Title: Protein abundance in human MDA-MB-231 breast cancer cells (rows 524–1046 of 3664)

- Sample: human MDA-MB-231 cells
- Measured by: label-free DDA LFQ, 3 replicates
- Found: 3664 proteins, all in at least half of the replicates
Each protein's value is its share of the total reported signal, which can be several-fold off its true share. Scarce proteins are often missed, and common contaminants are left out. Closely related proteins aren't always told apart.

Symbol	Description	Amount (ppm)
TES	Testin	280
HNRNPUL1	Heterogeneous nuclear ribonucleoprotein U-like protein 1	280
DIAPH1	Protein diaphanous homolog 1	280
PDCD5	Programmed cell death protein 5	280
HDLBP	Vigilin	280
PDLIM1	PDZ and LIM domain protein 1	280
CNN2	Calponin-2	280
IPO7	Importin-7	280
TNPO1	Transportin-1	280
OTUB1	Ubiquitin thioesterase OTUB1	280
FUBP1	Far upstream element-binding protein 1	280
PSMC5	26S proteasome regulatory subunit 8	280
ABCF1	ATP-binding cassette sub-family F member 1	280
EFHD2	EF-hand domain-containing protein D2	280
HNRNPH3	Heterogeneous nuclear ribonucleoprotein H3	280
B2M	Beta-2-microglobulin	280
MYBBP1A	Myb-binding protein 1A	270
NCEH1	Neutral cholesterol ester hydrolase 1	270
BZW1	eIF5-mimic protein 2	270
UQCRC1	Cytochrome b-c1 complex subunit 1, mitochondrial	270
CBR1	Carbonyl reductase [NADPH] 1	270
ITGB4	Integrin beta-4	270
HNRNPA0	Heterogeneous nuclear ribonucleoprotein A0	270
CDC42	Cell division control protein 42 homolog	270
SF3A3	Splicing factor 3A subunit 3	270
PRPF19	Pre-mRNA-processing factor 19	270
CLIC4	Chloride intracellular channel protein 4	270
ANP32B	Acidic leucine-rich nuclear phosphoprotein 32 family member B	270
MCM4	DNA replication licensing factor MCM4	260
CALD1	Caldesmon	260
EIF3D	Eukaryotic translation initiation factor 3 subunit D	260
UQCRC2	Cytochrome b-c1 complex subunit 2, mitochondrial	260
HNRNPDL	Heterogeneous nuclear ribonucleoprotein D-like	260
ARPC2	Actin-related protein 2/3 complex subunit 2	260
PSMC3	26S proteasome regulatory subunit 6A	260
PSMC1	26S proteasome regulatory subunit 4	260
TUBA1C	Tubulin alpha-1C chain	260
RAB7A	Ras-related protein Rab-7a	260
SRSF7	Serine/arginine-rich splicing factor 7	260
PTPN1	Tyrosine-protein phosphatase non-receptor type 1	260
SMC1A	Structural maintenance of chromosomes protein 1A	260
RAB14	Ras-related protein Rab-14	260
NOP56	Nucleolar protein 56	260
APEX1	DNA repair nuclease/redox regulator APEX1	260
SRRT	Serrate RNA effector molecule homolog	260
LARS1	Leucine--tRNA ligase, cytoplasmic	260
DNAJA1	DnaJ homolog subfamily A member 1	260
GBE1	1,4-alpha-glucan-branching enzyme	260
BAG2	BAG family molecular chaperone regulator 2	250
EIF4G2	Eukaryotic translation initiation factor 4 gamma 2	250
ACO2	Aconitate hydratase, mitochondrial	250
CHD4	Chromodomain-helicase-DNA-binding protein 4	250
HPCAL1	Hippocalcin-like protein 1	250
DDX17	Probable ATP-dependent RNA helicase DDX17	250
ZYX	Zyxin	250
AP2A1	AP-2 complex subunit alpha-1	250
RUVBL2	RuvB-like 2	250
VDAC3	Non-selective voltage-gated ion channel VDAC3	250
CSDE1	Cold shock domain-containing protein E1	250
PSMA1	Proteasome subunit alpha type-1	250
RPL38	Large ribosomal subunit protein eL38	250
RANBP2	E3 SUMO-protein ligase RanBP2	250
ALDH18A1	Delta-1-pyrroline-5-carboxylate synthase	250
BCLAF1	Bcl-2-associated transcription factor 1	250
PRMT1	Protein arginine N-methyltransferase 1	250
RUVBL1	RuvB-like 1	250
CPNE1	Copine-1	250
CKAP5	Cytoskeleton-associated protein 5	240
MYH10	Myosin-10	240
VPS35	Vacuolar protein sorting-associated protein 35	240
GMPS	GMP synthase [glutamine-hydrolyzing]	240
EIF3H	Eukaryotic translation initiation factor 3 subunit H	240
SBDS	Ribosome maturation protein SBDS	240
USP14	Ubiquitin carboxyl-terminal hydrolase 14	240
PSME2	Proteasome activator complex subunit 2	240
GFPT1	Glutamine--fructose-6-phosphate aminotransferase [isomerizing] 1	240
EIF1AX/EIF1AY	Eukaryotic translation initiation factor 1A, X-chromosomal	240
GSTM3	Glutathione S-transferase Mu 3	230
MIF	Macrophage migration inhibitory factor	230
YWHAH	14-3-3 protein eta	230
TRA2B	Transformer-2 protein homolog beta	230
PSMD6	26S proteasome non-ATPase regulatory subunit 6	230
DCTN1	Dynactin subunit 1	230
CORO1B	Coronin-1B	230
EIF3E	Eukaryotic translation initiation factor 3 subunit E	230
TCOF1	Treacle protein	230
H2AZ2/H2AZ1	Histone H2A.V	230
CHCHD3	MICOS complex subunit MIC19	230
PRDX5	Peroxiredoxin-5, mitochondrial	230
ACAT2	Acetyl-CoA acetyltransferase, cytosolic	230
C1QBP	Complement component 1 Q subcomponent-binding protein, mitochondrial	230
ERO1A	ERO1-like protein alpha	230
TRAP1	Heat shock protein 75 kDa, mitochondrial	230
FEN1	Flap endonuclease 1	230
ATAD3A	ATPase family AAA domain-containing protein 3A	220
ZNF185	Zinc finger protein 185	220
SNRPD2	Small nuclear ribonucleoprotein Sm D2	220
DDOST	Dolichyl-diphosphooligosaccharide--protein glycosyltransferase 48 kDa subunit	220
IARS2	Isoleucine--tRNA ligase, mitochondrial	220
U2AF1/U2AF1L4	Splicing factor U2AF 35 kDa subunit	220
SF1	Splicing factor 1	220
RCC1	Regulator of chromosome condensation	220
RPL36A	Large ribosomal subunit protein eL42	220
CPNE3	Copine-3	220
MTPN	Myotrophin	220
RPA1	Replication protein A 70 kDa DNA-binding subunit	220
APMAP	Adipocyte plasma membrane-associated protein	220
TMED10	Transmembrane emp24 domain-containing protein 10	220
USP5	Ubiquitin carboxyl-terminal hydrolase 5	220
ACTR1A	Alpha-centractin	220
SEPTIN11	Septin-11	220
NNT	NAD(P) transhydrogenase, mitochondrial	220
GTF2I	General transcription factor II-I	220
HNRNPUL2	Heterogeneous nuclear ribonucleoprotein U-like protein 2	220
NAA15	N-alpha-acetyltransferase 15, NatA auxiliary subunit	210
HARS1	Histidine--tRNA ligase, cytoplasmic	210
CD2AP	CD2-associated protein	210
DDX46	Probable ATP-dependent RNA helicase DDX46	210
DST	Dystonin	210
GLS	Glutaminase kidney isoform, mitochondrial	210
RCC2	Protein RCC2	210
ACTR2	Actin-related protein 2	210
MAT2A	S-adenosylmethionine synthase isoform type-2	210
SSRP1	FACT complex subunit SSRP1	210
PSMC6	26S proteasome regulatory subunit 10B	210
TUBA1A/TUBA3E	Tubulin alpha-1A chain	210
SLC2A1	Solute carrier family 2, facilitated glucose transporter member 1	210
CD151	CD151 antigen	210
IMUP	Immortalization up-regulated protein	210
SNRPD1	Small nuclear ribonucleoprotein Sm D1	210
NUP153	Nuclear pore complex protein Nup153	210
DPP3	Dipeptidyl peptidase 3	210
ECPAS	Proteasome adapter and scaffold protein ECM29	210
HSP90AB2P	Putative heat shock protein HSP 90-beta 2	210
PSMD13	26S proteasome non-ATPase regulatory subunit 13	210
MYO1B	Unconventional myosin-Ib	210
MCM7	DNA replication licensing factor MCM7	210
RAB5C	Ras-related protein Rab-5C	200
S100A16	Protein S100-A16	200
MTDH	Protein LYRIC	200
EPHA2	Ephrin type-A receptor 2	200
FLII	Protein flightless-1 homolog	200
KARS1	Lysine--tRNA ligase	200
EGFR	Epidermal growth factor receptor	200
SKP1	S-phase kinase-associated protein 1	200
FXR1	RNA-binding protein FXR1	200
ARF1/ARF3	ADP-ribosylation factor 1	200
ENO2	Gamma-enolase	200
ACIN1	Apoptotic chromatin condensation inducer in the nucleus	200
PSMA7	Proteasome subunit alpha type-7	200
RAP1B/RAP1BL	Ras-related protein Rap-1b	200
ALDH7A1	Alpha-aminoadipic semialdehyde dehydrogenase	200
OGDH	2-oxoglutarate dehydrogenase complex component E1	200
SSR4	Translocon-associated protein subunit delta	200
HSD17B10	3-hydroxyacyl-CoA dehydrogenase type-2	200
THRAP3	Thyroid hormone receptor-associated protein 3	200
EIF3M	Eukaryotic translation initiation factor 3 subunit M	200
DNM2	Dynamin-2	200
MYDGF	Myeloid-derived growth factor	200
DNMT1	DNA (cytosine-5)-methyltransferase 1	200
GPD2	Glycerol-3-phosphate dehydrogenase, mitochondrial	200
ALCAM	CD166 antigen	200
CNDP2	Cytosolic non-specific dipeptidase	190
MACF1	Microtubule-actin cross-linking factor 1, isoforms 1/2/3/4/5	190
AIMP1	Aminoacyl tRNA synthase complex-interacting multifunctional protein 1	190
CTNNA1	Catenin alpha-1	190
SMC3	Structural maintenance of chromosomes protein 3	190
CYB5R3	NADH-cytochrome b5 reductase 3	190
PRDX4	Peroxiredoxin-4	190
ECHS1	Enoyl-CoA hydratase, mitochondrial	190
ALYREF	THO complex subunit 4	190
LTA4H	Leukotriene A-4 hydrolase	190
PSMD4	26S proteasome non-ATPase regulatory subunit 4	190
TECR	Very-long-chain enoyl-CoA reductase	190
AARS1	Alanine--tRNA ligase, cytoplasmic	190
SRP9	Signal recognition particle 9 kDa protein	190
MCM2	DNA replication licensing factor MCM2	190
SNRPB/SNRPN	Small nuclear ribonucleoprotein-associated proteins B and B'	190
PAFAH1B3	Platelet-activating factor acetylhydrolase IB subunit alpha1	190
PSMD7	26S proteasome non-ATPase regulatory subunit 7	190
PPM1G	Protein phosphatase 1G	190
UBAP2L	Ubiquitin-associated protein 2-like	190
CTSB	Cathepsin B	190
PPME1	Protein phosphatase methylesterase 1	190
SCP2	Sterol carrier protein 2	190
PRPF40A	Pre-mRNA-processing factor 40 homolog A	190
PABPC4	Polyadenylate-binding protein 4	190
PYGL	Glycogen phosphorylase, liver form	190
AK1	Adenylate kinase isoenzyme 1	190
RPL29	Large ribosomal subunit protein eL29	180
DYNC1I2	Cytoplasmic dynein 1 intermediate chain 2	180
RBM39	RNA-binding protein 39	180
PDHA1	Pyruvate dehydrogenase E1 component subunit alpha, somatic form, mitochondrial	180
UBE2N/UBE2NL	Ubiquitin-conjugating enzyme E2 N	180
PUF60	Poly(U)-binding-splicing factor PUF60	180
RBM25	RNA-binding protein 25	180
SNRPD3	Small nuclear ribonucleoprotein Sm D3	180
SEC31A	Protein transport protein Sec31A	180
RTCB	RNA-splicing ligase RtcB homolog	180
DUT	Deoxyuridine 5'-triphosphate nucleotidohydrolase, mitochondrial	180
PDLIM5	PDZ and LIM domain protein 5	180
CMPK1	UMP-CMP kinase	180
ESYT2	Extended synaptotagmin-2	180
ATP5PB	ATP synthase peripheral stalk subunit b, mitochondrial	180
LONP1	Lon protease homolog, mitochondrial	180
PDLIM7	PDZ and LIM domain protein 7	180
P4HA1	Prolyl 4-hydroxylase subunit alpha-1	180
SUB1	Activated RNA polymerase II transcriptional coactivator p15	180
HADHB	Trifunctional enzyme subunit beta, mitochondrial	180
PPP1CA	Serine/threonine-protein phosphatase PP1-alpha catalytic subunit	180
PLP2	Proteolipid protein 2	180
RAB6A	Ras-related protein Rab-6A	180
NANS	N-acetylneuraminate-9-phosphate synthase	180
UBE2M	NEDD8-conjugating enzyme Ubc12	180
ATP5PO	ATP synthase peripheral stalk subunit OSCP, mitochondrial	180
ITGA2	Integrin alpha-2	180
ARPC3	Actin-related protein 2/3 complex subunit 3	180
NOP58	Nucleolar protein 58	180
PSPC1	Paraspeckle component 1	180
DBNL	Drebrin-like protein	170
RO60	RNA-binding protein RO60	170
FAU	Ubiquitin-like FUBI-ribosomal protein eS30 fusion protein	170
XRN2	5'-3' exoribonuclease 2	170
ATOX1	Copper transport protein ATOX1	170
RPL36	Large ribosomal subunit protein eL36	170
STOML2	Stomatin-like protein 2, mitochondrial	170
XPO5	Exportin-5	170
UBE2L3	Ubiquitin-conjugating enzyme E2 L3	170
CTPS1	CTP synthase 1	170
PXN	Paxillin	170
DCTN2	Dynactin subunit 2	170
DDX6	Probable ATP-dependent RNA helicase DDX6	170
RNPEP	Aminopeptidase B	170
ETF1	Eukaryotic peptide chain release factor subunit 1	170
OAT	Ornithine aminotransferase, mitochondrial	170
TXNDC17	Thioredoxin domain-containing protein 17	170
SQSTM1	Sequestosome-1	170
TOMM34	Mitochondrial import receptor subunit TOM34	170
FUBP3	Far upstream element-binding protein 3	170
VAT1	Synaptic vesicle membrane protein VAT-1 homolog	170
ACOT7	Cytosolic acyl coenzyme A thioester hydrolase	170
SRP68	Signal recognition particle subunit SRP68	170
SAFB2	Scaffold attachment factor B2	170
RAB11FIP1	Rab11 family-interacting protein 1	170
ATP1B3	Sodium/potassium-transporting ATPase subunit beta-3	160
EEA1	Early endosome antigen 1	160
DTYMK	Thymidylate kinase	160
GRPEL1	GrpE protein homolog 1, mitochondrial	160
NCAPD2	Condensin complex subunit 1	160
S100A2	Protein S100-A2	160
BTF3	Transcription factor BTF3	160
COX4I1	Cytochrome c oxidase subunit 4 isoform 1, mitochondrial	160
TARDBP	TAR DNA-binding protein 43	160
CCAR2	Cell cycle and apoptosis regulator protein 2	160
SAR1A	Small COPII coat GTPase SAR1A	160
UGDH	UDP-glucose 6-dehydrogenase	160
LMAN1	Protein ERGIC-53	160
HMGN1	Non-histone chromosomal protein HMG-14	160
PAFAH1B1	Platelet-activating factor acetylhydrolase IB subunit beta	160
NOMO2/NOMO3	BOS complex subunit NOMO2	160
TBCB	Tubulin-folding cofactor B	160
SNRPA	U1 small nuclear ribonucleoprotein A	160
NPC2	NPC intracellular cholesterol transporter 2	160
NUP155	Nuclear pore complex protein Nup155	160
THBS1	Thrombospondin-1	160
SPATS2L	SPATS2-like protein	160
PDHB	Pyruvate dehydrogenase E1 component subunit beta, mitochondrial	160
HPRT1	Hypoxanthine-guanine phosphoribosyltransferase	160
HADH	Hydroxyacyl-coenzyme A dehydrogenase, mitochondrial	160
SARNP	SAP domain-containing ribonucleoprotein	160
BUB3	Mitotic checkpoint protein BUB3	160
TMOD3	Tropomodulin-3	160
TPX2	Targeting protein for Xklp2	160
ADSS2	Adenylosuccinate synthetase isozyme 2	160
FKBP3	Peptidyl-prolyl cis-trans isomerase FKBP3	160
PGLS	6-phosphogluconolactonase	160
DYNC1LI1	Cytoplasmic dynein 1 light intermediate chain 1	160
CSTB	Cystatin-B	160
FSCN1	Fascin	150
MRPL12	Large ribosomal subunit protein bL12m	150
EIF1/EIF1B	Eukaryotic translation initiation factor 1	150
UBR4	E3 ubiquitin-protein ligase UBR4	150
ATP5PD	ATP synthase peripheral stalk subunit d, mitochondrial	150
ADGRE5	Adhesion G protein-coupled receptor E5	150
GSPT1	Eukaryotic peptide chain release factor GTP-binding subunit ERF3A	150
RUFY1	RUN and FYVE domain-containing protein 1	150
LARP1	La-related protein 1	150
P3H1	Prolyl 3-hydroxylase 1	150
ITPR3	Inositol 1,4,5-trisphosphate-gated calcium channel ITPR3	150
UAP1	UDP-N-acetylhexosamine pyrophosphorylase	150
ANLN	Anillin	150
SRP14	Signal recognition particle 14 kDa protein	150
FABP5	Fatty acid-binding protein 5	150
PITRM1	Presequence protease, mitochondrial	150
F3	Tissue factor	150
YTHDF2	YTH domain-containing family protein 2	150
CDV3	Protein CDV3 homolog	150
PRRC2C	Protein PRRC2C	150
PALLD	Palladin	150
ANXA11	Annexin A11	150
ALDH9A1	4-trimethylaminobutyraldehyde dehydrogenase	150
TPM1	Tropomyosin alpha-1 chain	150
NSFL1C	NSFL1 cofactor p47	150
MARS1	Methionine--tRNA ligase, cytoplasmic	150
SMARCA5	SWI/SNF-related matrix-associated actin-dependent regulator of chromatin subfamily A member 5	150
ST13/ST13P4/ST13P5	Hsc70-interacting protein	150
HSD17B4	Peroxisomal multifunctional enzyme type 2	150
ELOC	Elongin-C	150
SAFB	Scaffold attachment factor B1	150
PSMD12	26S proteasome non-ATPase regulatory subunit 12	150
NSUN2	RNA cytosine C(5)-methyltransferase NSUN2	150
ERP44	Endoplasmic reticulum resident protein 44	150
DNM1L	Dynamin-1-like protein	150
RBM4	RNA-binding protein 4	150
HLA-B	HLA class I histocompatibility antigen, B alpha chain	150
RAB2A/RAB2B	Ras-related protein Rab-2A	150
SRM	Spermidine synthase	150
ACSL3	Fatty acid CoA ligase Acsl3	150
CAVIN3	Caveolae-associated protein 3	150
FDPS	Farnesyl pyrophosphate synthase	150
PDAP1	28 kDa heat- and acid-stable phosphoprotein	150
SEC22B	Vesicle-trafficking protein SEC22b	140
ABCF2	ATP-binding cassette sub-family F member 2	140
TOMM70	Mitochondrial import receptor subunit TOM70	140
DNAJB1	DnaJ homolog subfamily B member 1	140
SUMF2	Inactive C-alpha-formylglycine-generating enzyme 2	140
STAU1	Double-stranded RNA-binding protein Staufen homolog 1	140
SH3KBP1	SH3 domain-containing kinase-binding protein 1	140
ACOT9	Acyl-coenzyme A thioesterase 9, mitochondrial	140
MTCH2	Mitochondrial carrier homolog 2	140
PPP3CA/PPP3CB	Protein phosphatase 3 catalytic subunit alpha	140
RBM8A	RNA-binding protein 8A	140
SFXN1	Sideroflexin-1	140
SRP72	Signal recognition particle subunit SRP72	140
SLC7A5	Large neutral amino acids transporter small subunit 1	140
DKC1	H/ACA ribonucleoprotein complex subunit DKC1	140
YARS1	Tyrosine--tRNA ligase, cytoplasmic	140
MAP2K2	Dual specificity mitogen-activated protein kinase kinase 2	140
PNN	Pinin	140
LYAR	Cell growth-regulating nucleolar protein	140
UBA6	Ubiquitin-like modifier-activating enzyme 6	140
SRSF9	Serine/arginine-rich splicing factor 9	140
SARS1	Serine--tRNA ligase, cytoplasmic	140
EPS8L2	Epidermal growth factor receptor kinase substrate 8-like protein 2	140
EXOC5	Exocyst complex component 5	140
RTRAF	RNA transcription, translation and transport factor protein	140
PAFAH1B2	Platelet-activating factor acetylhydrolase IB subunit alpha2	140
FAM120A	Constitutive coactivator of PPAR-gamma-like protein 1	140
IDH1	Isocitrate dehydrogenase [NADP] cytoplasmic	140
MBOAT7	Membrane-bound acylglycerophosphatidylinositol O-acyltransferase MBOAT7	140
MYO6	Unconventional myosin-VI	140
EHD2	EH domain-containing protein 2	140
ANXA4	Annexin A4	140
ADRM1	Proteasomal ubiquitin receptor ADRM1	140
GTPBP4	GTP-binding protein 4	140
PAPSS2	Bifunctional 3'-phosphoadenosine 5'-phosphosulfate synthase 2	140
USO1	General vesicular transport factor p115	140
ETFA	Electron transfer flavoprotein subunit alpha, mitochondrial	140
RABEP1	Rab GTPase-binding effector protein 1	140
NDRG1	Protein NDRG1	140
SF3A2	Splicing factor 3A subunit 2	140
ATP1B1	Sodium/potassium-transporting ATPase subunit beta-1	140
KPNA4	Importin subunit alpha-3	140
SEC23A	Protein transport protein Sec23A	140
TOMM40	Mitochondrial import receptor subunit TOM40 homolog	140
CUL4B	Cullin-4B	140
MT-CO2	Cytochrome c oxidase subunit 2	140
TMEM165	Putative divalent cation/proton antiporter TMEM165	130
ANP32A	Acidic leucine-rich nuclear phosphoprotein 32 family member A	130
PFKL	ATP-dependent 6-phosphofructokinase, liver type	130
NNMT	Nicotinamide N-methyltransferase	130
CTNND1	Catenin delta-1	130
LAMP1	Lysosome-associated membrane glycoprotein 1	130
DLAT	Dihydrolipoyllysine-residue acetyltransferase component of pyruvate dehydrogenase complex, mitochondrial	130
LRRC47	Leucine-rich repeat-containing protein 47	130
COLGALT1	Procollagen galactosyltransferase 1	130
NCAPG	Condensin complex subunit 3	130
TJP2	Tight junction protein 2	130
USP9X	Ubiquitin carboxyl-terminal hydrolase 9X	130
PRPS1	Ribose-phosphate pyrophosphokinase 1	130
PSMD8	26S proteasome non-ATPase regulatory subunit 8	130
TSN	Translin	130
MCM5	DNA replication licensing factor MCM5	130
ACO1	Cytoplasmic aconitate hydratase	130
HSD17B12	Very-long-chain 3-oxoacyl-CoA reductase	130
RAB11FIP5	Rab11 family-interacting protein 5	130
PSMD5	26S proteasome non-ATPase regulatory subunit 5	130
CNP	2',3'-cyclic-nucleotide 3'-phosphodiesterase	130
TMX1	Thioredoxin-related transmembrane protein 1	130
MAPK1	Mitogen-activated protein kinase 1	130
SAP18	Histone deacetylase complex subunit SAP18	130
KLC1	Kinesin light chain 1	130
BRIX1	Ribosome biogenesis protein BRX1 homolog	130
WARS1	Tryptophan--tRNA ligase, cytoplasmic	130
PPP1R12A	Protein phosphatase 1 regulatory subunit 12A	130
NAT10	RNA cytidine acetyltransferase	130
DLST	Dihydrolipoyllysine-residue succinyltransferase component of 2-oxoglutarate dehydrogenase complex, mitochondrial	130
LMAN2	Vesicular integral-membrane protein VIP36	130
IDH3A	Isocitrate dehydrogenase [NAD] subunit alpha, mitochondrial	130
CSNK2A1	Casein kinase II subunit alpha	130
SEC13	Protein SEC13 homolog	130
SWAP70	Switch-associated protein 70	130
DSG2	Desmoglein-2	130
CAPZA2	F-actin-capping protein subunit alpha-2	130
NUP93	Nuclear pore complex protein Nup93	130
UCHL3	Ubiquitin carboxyl-terminal hydrolase isozyme L3	130
AGPS	Alkyldihydroxyacetonephosphate synthase, peroxisomal	130
DNAJC9	DnaJ homolog subfamily C member 9	130
ECH1	Delta(3,5)-Delta(2,4)-dienoyl-CoA isomerase, mitochondrial	130
UGGT1	UDP-glucose:glycoprotein glucosyltransferase 1	130
ATP5F1C	ATP synthase F(1) complex subunit gamma, mitochondrial	130
ADAR	Double-stranded RNA-specific adenosine deaminase	130
UNC13D	Protein unc-13 homolog D	130
SNU13	NHP2-like protein 1	130
CDC5L	Cell division cycle 5-like protein	130
DDAH1	N(G),N(G)-dimethylarginine dimethylaminohydrolase 1	130
AKR1C3	Aldo-keto reductase family 1 member C3	130
HDAC2	Histone deacetylase 2	120
DAZAP1	DAZ-associated protein 1	120
ADH5	Alcohol dehydrogenase class-3	120
INF2	Inverted formin-2	120
TXNL1	Thioredoxin-like protein 1	120
AK2	Adenylate kinase 2, mitochondrial	120
ATP6V1A	V-type proton ATPase catalytic subunit A	120
DDT/DDTL	D-dopachrome decarboxylase	120
CAT	Catalase	120
RPS24	Small ribosomal subunit protein eS24	120
NOP2	28S rRNA (cytosine(4447)-C(5))-methyltransferase	120
UBE2D3/UBE2D2	Ubiquitin-conjugating enzyme E2 D3	120
IKBIP	Inhibitor of nuclear factor kappa-B kinase-interacting protein	120
CLTB	Clathrin light chain B	120
MAGOHB	Protein mago nashi homolog 2	120
COX5B	Cytochrome c oxidase subunit 5B, mitochondrial	120
RPS29	Small ribosomal subunit protein uS14	120
PTMS	Parathymosin	120
NARS1	Asparagine--tRNA ligase, cytoplasmic	120
NCAPH	Condensin complex subunit 2	120
UQCRH/UQCRHL	Cytochrome b-c1 complex subunit 6, mitochondrial	120
PSMD9	26S proteasome non-ATPase regulatory subunit 9	120
FAF2	FAS-associated factor 2	120
LETM1	Mitochondrial proton/calcium exchanger protein	120
HCFC1	Host cell factor 1	120
SSR1	Translocon-associated protein subunit alpha	120
OSBPL3	Oxysterol-binding protein-related protein 3	120
UBE2V2	Ubiquitin-conjugating enzyme E2 variant 2	120
TMEM43	Transmembrane protein 43	120
TOR1AIP1	Torsin-1A-interacting protein 1	120
PRPF6	Pre-mRNA-processing factor 6	120
PFDN2	Prefoldin subunit 2	120
STAT1	Signal transducer and activator of transcription 1-alpha/beta	120
RAB8A	Ras-related protein Rab-8A	120
GNB1	Guanine nucleotide-binding protein G(I)/G(S)/G(T) subunit beta-1	120
COPE	Coatomer subunit epsilon	120
S100A13	Protein S100-A13	120
PPP2R5D	Serine/threonine-protein phosphatase 2A 56 kDa regulatory subunit delta isoform	120
SEC23B	Protein transport protein Sec23B	120
GSS	Glutathione synthetase	120
PCMT1	Protein-L-isoaspartate(D-aspartate) O-methyltransferase	120
GLRX3	Glutaredoxin-3	120
COX5A	Cytochrome c oxidase subunit 5A, mitochondrial	120
HMGB3	High mobility group protein B3	120
SMARCC2	SWI/SNF complex subunit SMARCC2	120
REEP5	Receptor expression-enhancing protein 5	120
EIF2A	Eukaryotic translation initiation factor 2A	120
SRPK1	SRSF protein kinase 1	120
FLOT2	Flotillin-2	120
AIFM1	Apoptosis-inducing factor 1, mitochondrial	120
TXLNA	Alpha-taxilin	110
HK2	Hexokinase-2	110
LRRFIP1	Leucine-rich repeat flightless-interacting protein 1	110
VASP	Vasodilator-stimulated phosphoprotein	110
SMU1	WD40 repeat-containing protein SMU1	110
ACAA2	3-ketoacyl-CoA thiolase, mitochondrial	110
SUCLG2	Succinate--CoA ligase [GDP-forming] subunit beta, mitochondrial	110
ACSL4	Long-chain-fatty-acid--CoA ligase 4	110
PPA2	Inorganic pyrophosphatase 2, mitochondrial	110
HMOX2	Heme oxygenase 2	110
GALNT2	Polypeptide N-acetylgalactosaminyltransferase 2	110
DDX42	ATP-dependent RNA helicase DDX42	110
SYAP1	Synapse-associated protein 1	110
GDI1	Rab GDP dissociation inhibitor alpha	110
CYC1	Cytochrome c1, heme protein, mitochondrial	110
PRKAR1A	cAMP-dependent protein kinase type I-alpha regulatory subunit	110
PGM2	Phosphopentomutase	110
CLPP	ATP-dependent Clp protease proteolytic subunit, mitochondrial	110
PEA15	Astrocytic phosphoprotein PEA-15	110
JPT2	Jupiter microtubule associated homolog 2	110
CHORDC1	Cysteine and histidine-rich domain-containing protein 1	110
ANXA7	Annexin A7	110
SEC24C	Protein transport protein Sec24C	110
GRHPR	Glyoxylate reductase/hydroxypyruvate reductase	110
NAPA	Alpha-soluble NSF attachment protein	110
MAPK14	Mitogen-activated protein kinase 14	110
GOT1	Aspartate aminotransferase, cytoplasmic	110
FHL2	Four and a half LIM domains protein 2	110
PSMA5	Proteasome subunit alpha type-5	110
COPS4	COP9 signalosome complex subunit 4	110
MTA2	Metastasis-associated protein MTA2	110
SH3GL1	Endophilin-A2	110
TMEM109	Voltage-gated monoatomic cation channel TMEM109	110
COX6B1	Cytochrome c oxidase subunit 6B1	110
ABCD3	ATP-binding cassette sub-family D member 3	110
DNAJC7	DnaJ homolog subfamily C member 7	110
NUDCD1	NudC domain-containing protein 1	110
TUBB3	Tubulin beta-3 chain	110
TJP1	Tight junction protein 1	110
ARL6IP1	ADP-ribosylation factor-like protein 6-interacting protein 1	110
FAM114A1	Protein NOXP20	110
FTSJ3	pre-rRNA 2'-O-ribose RNA methyltransferase FTSJ3	110
SFXN3	Sideroflexin-3	110
AP2M1	AP-2 complex subunit mu	110
AK4	Adenylate kinase 4, mitochondrial	110
RRP12	RRP12-like protein	110
PFDN5	Prefoldin subunit 5	110
SUGT1	Protein SGT1 homolog	110
DNAJA2	DnaJ homolog subfamily A member 2	110
PSME3	Proteasome activator complex subunit 3	110
GEMIN5	Gem-associated protein 5	110
BAG6	Large proline-rich protein BAG6	110
RPA2	Replication protein A 32 kDa subunit	110
RRM1	Ribonucleoside-diphosphate reductase large subunit	110
VBP1	Prefoldin subunit 3	110
APRT	Adenine phosphoribosyltransferase	110